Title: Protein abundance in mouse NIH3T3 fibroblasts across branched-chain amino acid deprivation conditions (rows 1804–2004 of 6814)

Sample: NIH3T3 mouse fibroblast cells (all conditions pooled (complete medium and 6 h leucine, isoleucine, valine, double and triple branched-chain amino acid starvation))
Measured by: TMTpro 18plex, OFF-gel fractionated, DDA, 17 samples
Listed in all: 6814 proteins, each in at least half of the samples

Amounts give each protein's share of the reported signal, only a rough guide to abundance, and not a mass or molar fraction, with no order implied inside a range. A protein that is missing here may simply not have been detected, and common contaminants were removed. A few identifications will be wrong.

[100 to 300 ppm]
gene	protein id	name
Apbb1ip	Q8R5A3	Amyloid beta A4 precursor protein-binding family B member 1-interacting protein
Pfkp	Q8C605	ATP-dependent 6-phosphofructokinase
Psme2	P97372	Proteasome activator complex subunit 2
Ptgs1	P22437	Prostaglandin G/H synthase 1

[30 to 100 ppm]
gene name	protein id	protein
Aamp	J3QN89	Angio-associated migratory protein
Acbd3	A0A0R4J079	Golgi resident protein GCP60
Ackr3	P56485	Atypical chemokine receptor 3
Acot13	Q9CQR4	Acyl-coenzyme A thioesterase 13
Add1	Q9QYC0	Alpha-adducin
Add3	Q9QYB5	Gamma-adducin
Agfg1	A0A087WNV1	Arf-GAP domain and FG repeat-containing protein 1
Akap1	O08715	A-kinase anchor protein 1, mitochondrial
Akt1	P31750	RAC-alpha serine/threonine-protein kinase
Alcam	E9Q3Q6	CD166 antigen
Anapc1	P53995	Anaphase-promoting complex subunit 1
Ano6	Q6P9J9	Anoctamin-6
Ap1b1	Q5SVG5	AP complex subunit beta
Ap3m1	Q9JKC8	AP-3 complex subunit mu-1
Asl	Q91YI0	Argininosuccinate lyase
Atp5me	Q06185	ATP synthase F(0) complex subunit e, mitochondrial
Atp6v1h	Q8BVE3	V-type proton ATPase subunit H
Blvra	Q9CY64	Biliverdin reductase A
Brox	Q8K2Q7	BRO1 domain-containing protein BROX
Ccdc86	Q9JJ89	Coiled-coil domain-containing protein 86
Ccdc88a	A0A6I8MX08	Girdin
Cd2ap	Q9JLQ0	CD2-associated protein
Cdc40	Q9DC48	Pre-mRNA-processing factor 17
Cdh2	P15116	Cadherin-2
Cdk5rap3	Q99LM2	CDK5 regulatory subunit-associated protein 3
Chmp1a	Q921W0	Charged multivesicular body protein 1a
Cisd1	Q91WS0	CDGSH iron-sulfur domain-containing protein 1
Cisd2	Q9CQB5	CDGSH iron-sulfur domain-containing protein 2
Clptm1	Q8VBZ3	Putative lipid scramblase CLPTM1
Cnot10	Q8BH15	CCR4-NOT transcription complex subunit 10
Col1a2	Q01149	Collagen alpha-2(I) chain
Cpped1	Q8BFS6	Serine/threonine-protein phosphatase CPPED1
Cpsf7	Q8BTV2	Cleavage and polyadenylation specificity factor subunit 7
Creb1	Q62347	Cyclic AMP-responsive element-binding protein 1
Csrp2	P97314	Cysteine and glycine-rich protein 2
Cstf2	Q8BIQ5	Cleavage stimulation factor subunit 2
Ctnnbl1	Q9CWL8	Beta-catenin-like protein 1
Ctsb	P10605	Cathepsin B
Ctsz	Q9WUU7	Cathepsin Z
Cwc22	B1AYU7	Pre-mRNA-splicing factor CWC22 homolog
Cyb5a	G5E850	Cytochrome b5
Cyc1	Q9D0M3	Cytochrome c1, heme protein, mitochondrial
Czib	Q8BHG2	CXXC motif containing zinc binding protein
Dcun1d1	Q9QZ73	DCN1-like protein 1
Denr	Q9CQJ6	Density-regulated protein
Dhx37	Q6NZL1	DEAH (Asp-Glu-Ala-His) box polypeptide 37
Diaph2	Q6W4W7	Protein diaphanous homolog 2
Dlg1	H7BWY4	Disks large homolog 1
Dnajc25	A2ALW5	DnaJ homolog subfamily C member 25
Dnm1	P39053	Dynamin-1
Dnpep	Q3TVK3	Aspartyl aminopeptidase
Dpm1	O70152	Dolichol-phosphate mannosyltransferase subunit 1
Ehd2	Q8BH64	EH domain-containing protein 2
Ehd4	Q9EQP2	EH domain-containing protein 4
Eif2b1	Q99LC8	Translation initiation factor eIF2B subunit alpha
Emc8	O70378	ER membrane protein complex subunit 8
Eri1	Q7TMF2	3'-5' exoribonuclease 1
Farp1	F8VPU2	FERM, ARHGEF and pleckstrin domain-containing protein 1
Fkbp15	Q6P9Q6	FK506-binding protein 15
Fkbp8	O35465	Peptidyl-prolyl cis-trans isomerase FKBP8
Gaa	P70699	Lysosomal alpha-glucosidase
Gemin5	E9PUU4	Gem-associated protein 5
Gna11	P21278	Guanine nucleotide-binding protein subunit alpha-11
Gng5	Q80SZ7	Guanine nucleotide-binding protein G(I)/G(S)/G(O) subunit gamma-5
Gosr1	O88630	Golgi SNAP receptor complex member 1
Gss	P51855	Glutathione synthetase
Hdac2	A0A0R4J008	Histone deacetylase 2
Herc4	Q6PAV2	Probable E3 ubiquitin-protein ligase HERC4
Hprt1	P00493	Hypoxanthine-guanine phosphoribosyltransferase
Hspbp1	Q99P31	Hsp70-binding protein 1
Ilkap	Q8R0F6	Integrin-linked kinase-associated serine/threonine phosphatase 2C
Isy1	Q69ZQ2	Pre-mRNA-splicing factor ISY1 homolog
Itga6	Q61739	Integrin alpha-6
Kif20b	Q80WE4	Kinesin-like protein KIF20B
Kifbp	Q6ZPU9	KIF-binding protein
Lsm3	P62311	U6 snRNA-associated Sm-like protein LSm3
Lsm4	Q9QXA5	U6 snRNA-associated Sm-like protein LSm4
Map1lc3b	Q9CQV6	Microtubule-associated protein 1 light chain 3 beta
Marcks	P26645	Myristoylated alanine-rich C-kinase substrate
Mars1	E9QB02	Methionine--tRNA ligase, cytoplasmic
Mcu	Q3UMR5	Calcium uniporter protein, mitochondrial
Metap1	Q8BP48	Methionine aminopeptidase 1
Mob4	Q6PEB6	MOB-like protein phocein
Mpp1	P70290	55 kDa erythrocyte membrane protein
Mpst	Q99J99	3-mercaptopyruvate sulfurtransferase
Mrpl19	Q9D338	Large ribosomal subunit protein bL19m
Mrps25	Q9D125	Small ribosomal subunit protein mS25
Mrps26	Q80ZS3	Small ribosomal subunit protein mS26
Mrps5	Q99N87	Small ribosomal subunit protein uS5m
Mrps7	Q80X85	Small ribosomal subunit protein uS7m
Mtarc2	Q922Q1	Mitochondrial amidoxime reducing component 2
Mthfd2	P18155	Bifunctional methylenetetrahydrofolate dehydrogenase/cyclohydrolase, mitochondrial
Mydgf	Q9CPT4	Myeloid-derived growth factor
Myo18a	Q9JMH9	Unconventional myosin-XVIIIa
Nae1	Q8VBW6	NEDD8-activating enzyme E1 regulatory subunit
Ncbp2	Q9CQ49	Nuclear cap-binding protein subunit 2
Nde1	Q9CZA6	Nuclear distribution protein nudE homolog 1
Ndufaf2	Q59J78	NADH dehydrogenase [ubiquinone] 1 alpha subcomplex assembly factor 2
Nhlrc2	Q8BZW8	NHL repeat-containing protein 2
Nop9	Q8BMC4	Nucleolar protein 9
Nsa2	Q9CR47	Ribosome biogenesis protein NSA2 homolog
Nudcd1	A0A2K6EDK3	NudC domain-containing protein 1
Nup107	Q8BH74	Nuclear pore complex protein Nup107
Nup188	Q6ZQH8	Nucleoporin NUP188
Pafah1b3	Q61205	Platelet-activating factor acetylhydrolase IB subunit alpha1
Pals2	Q9JLB0	Protein PALS2
Parva	Q9EPC1	Alpha-parvin
Pbk	Q9JJ78	Lymphokine-activated killer T-cell-originated protein kinase
Pbrm1	E9Q4Y5	Protein polybromo-1
Pcnt	F8VPV0	Pericentrin
Pfdn4	Q3UWL8	Prefoldin subunit 4
Phldb2	Q8K1N2	Pleckstrin homology-like domain family B member 2
Piezo1	E9PUQ9	Piezo-type mechanosensitive ion channel component
Pin1	Q9QUR7	Peptidyl-prolyl cis-trans isomerase NIMA-interacting 1
Pkn2	G3UZM9	protein kinase C
Plaur	P35456	Urokinase plasminogen activator surface receptor
Plcb3	P51432	1-phosphatidylinositol 4,5-bisphosphate phosphodiesterase beta-3
Plin2	P43883	Perilipin-2
Poglut2	Q9JHP7	Protein O-glucosyltransferase 2
Poldip3	Q8BG81	Polymerase delta-interacting protein 3
Polr1b	P70700	DNA-directed RNA polymerase I subunit RPA2
Polr2e	Q80UW8	DNA-directed RNA polymerases I, II, and III subunit RPABC1
Ppa2	D3Z636	inorganic diphosphatase
Ppp2ca	P63330	Serine/threonine-protein phosphatase 2A catalytic subunit alpha isoform
Prdx4	O08807	Peroxiredoxin-4
Prkag1	O54950	5'-AMP-activated protein kinase subunit gamma-1
Prp4k	Q61136	Serine/threonine-protein kinase PRP4 homolog
Ptms	Q9D0J8	Parathymosin
Ptpn1	P35821	Tyrosine-protein phosphatase non-receptor type 1
Ptrh2	Q8R2Y8	Peptidyl-tRNA hydrolase 2, mitochondrial
Pttg1ip	Q8R143	Pituitary tumor-transforming gene 1 protein-interacting protein
Rab3gap1	Q80UJ7	Rab3 GTPase-activating protein catalytic subunit
Rabep1	O35551	Rab GTPase-binding effector protein 1
Rabggta	Q9JHK4	Geranylgeranyl transferase type-2 subunit alpha
Racgap1	Q9WVM1	Rac GTPase-activating protein 1
Rae1	Q8C570	mRNA export factor
Raver1	Q9CW46	Ribonucleoprotein PTB-binding 1
Rbbp4	Q60972	Histone-binding protein RBBP4
Rbm15	Q0VBL3	RNA-binding protein 15
Rbm27	Q5SFM8	RNA-binding protein 27
Rexo2	Q9D8S4	Oligoribonuclease, mitochondrial
Rfc2	Q9WUK4	Replication factor C subunit 2
Rin2	Q9D684	Ras and Rab interactor 2
Rnpep	E9PYF1	Aminopeptidase B
Rnps1	Q99M28	RNA-binding protein with serine-rich domain 1
Rps14	P62264	Small ribosomal subunit protein uS11
Rrp15	Q9CYX7	RRP15-like protein
Rsu1	Q01730	Ras suppressor protein 1
RtcA	Q9D7H3	RNA 3'-terminal phosphate cyclase
Scamp3	O35609	Secretory carrier-associated membrane protein 3
Scfd1	Q8BRF7	Sec1 family domain-containing protein 1
Scrib	Q80U72	Protein scribble homolog
Sdad1	A0A0J9YV20	Protein SDA1
Sec22b	O08547	Vesicle-trafficking protein SEC22b
Senp3	Q9EP97	Sentrin-specific protease 3
Septin5	Q9Z2Q6	Septin-5
Sf3a2	G3UVU2	Splicing factor 3A subunit 2
Skic8	Q9ERF3	Superkiller complex protein 8
Slc25a11	Q9CR62	Mitochondrial 2-oxoglutarate/malate carrier protein
Slc7a1	Q09143	High affinity cationic amino acid transporter 1
Smarce1	O54941	SWI/SNF-related matrix-associated actin-dependent regulator of chromatin subfamily E member 1
Snap29	Q9ERB0	Synaptosomal-associated protein 29
Snx4	Q91YJ2	Sorting nexin-4
Soat1	Q61263	Sterol O-acyltransferase 1
Sord	Q64442	Sorbitol dehydrogenase
Specc1l	A0A0R4J0J8	Cytospin-A
Spr	Q64105	Sepiapterin reductase
Srgap2	Q91Z67	SLIT-ROBO Rho GTPase-activating protein 2
Stk24	Q99KH8	Serine/threonine-protein kinase 24
Tbl1x	Q9QXE7	F-box-like/WD repeat-containing protein TBL1X
Tbrg4	Q91YM4	FAST kinase domain-containing protein 4
Tfam	A0A0R4J1N9	Transcription factor A, mitochondrial
Tollip	Q9QZ06	Toll-interacting protein
Trip10	Q8CJ53	Cdc42-interacting protein 4
Trir	Q9D735	Telomerase RNA component interacting RNase
Trmt1	Q3TX08	tRNA (guanine(26)-N(2))-dimethyltransferase
Trmt112	Q9DCG9	Multifunctional methyltransferase subunit TRM112-like protein
Ttc27	Q8CD92	Tetratricopeptide repeat protein 27
Tubgcp2	A0A1B0GR08	Gamma-tubulin complex component
Ubqln2	Q9QZM0	Ubiquilin-2
Uchl3	Q9JKB1	Ubiquitin carboxyl-terminal hydrolase isozyme L3
Ufsp2	Q99K23	Ufm1-specific protease 2
Uhrf1	Q8VDF2	E3 ubiquitin-protein ligase UHRF1
Urb1	E9PU96	Nucleolar pre-ribosomal-associated protein 1
Utp14a	Q640M1	U3 small nucleolar RNA-associated protein 14 homolog A
Utp4	Q8R2N2	U3 small nucleolar RNA-associated protein 4 homolog
Vamp8	A0A0R4J0R1	Vesicle-associated membrane protein 8
Vcpip1	Q8CDG3	Deubiquitinating protein VCPIP1
Vps26b	Q8C0E2	Vacuolar protein sorting-associated protein 26B
Vrk1	Q80X41	Serine/threonine-protein kinase VRK1
Wapl	Q65Z40	Wings apart-like protein homolog
Xpo7	A0A2I3BQV5	Exportin-7
Yrdc	Q3U5F4	Threonylcarbamoyl-AMP synthase
Ythdc1	E9Q5K9	YTH domain-containing protein 1
Ythdf3	Q8BYK6	YTH domain-containing family protein 3
Zc3h11a	Q6NZF1	Zinc finger CCCH domain-containing protein 11A
Zw10	O54692	Centromere/kinetochore protein zw10 homolog